# Tb927.11.16540 Roadblock/LC7 domain containing protein, putative, Trypanosoma brucei

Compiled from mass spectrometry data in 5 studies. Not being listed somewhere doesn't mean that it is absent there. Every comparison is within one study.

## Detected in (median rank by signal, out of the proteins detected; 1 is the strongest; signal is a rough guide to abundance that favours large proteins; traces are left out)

cultured cells	no. 1500 of 3000 (2 studies, 1400 to 1500)
bloodstream form	no. 2000 of 3900 (1 study)

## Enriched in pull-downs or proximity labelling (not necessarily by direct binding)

streptavidin pull-downs of biotinylated proteins from Trypanosoma brucei bloodstream-form cells; PABP1-TurboID pull-down vs untagged wild-type control: quantified only in PABP1 bait (n=3)
streptavidin pull-downs from procyclic Trypanosoma brucei cells; ALPH1-TurboID (endogenous) vs parental cells without TurboID: quantified only in ALPH1 endogenous (n=2)